dapk-1 – Death-associated protein kinase dapk-1 in Caenorhabditis elegans

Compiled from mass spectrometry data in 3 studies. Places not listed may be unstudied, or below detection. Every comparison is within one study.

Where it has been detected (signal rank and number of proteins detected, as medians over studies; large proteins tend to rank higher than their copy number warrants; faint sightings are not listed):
* whole animal  #2900 of 6000 (1 study)
* whole body  #3100 of 5300 (1 study)

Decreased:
* UV-B (60 mJ/cm2, 6 h) vs mock treatment, in whole L1 larvae of Caenorhabditis elegans (wild type N2): 2.6-fold (n=5)
* UV-B (60 mJ/cm2, 6 h) vs mock treatment, in whole L1 larvae of Caenorhabditis elegans lin-52(n771) mutants: 2.9-fold (n=5)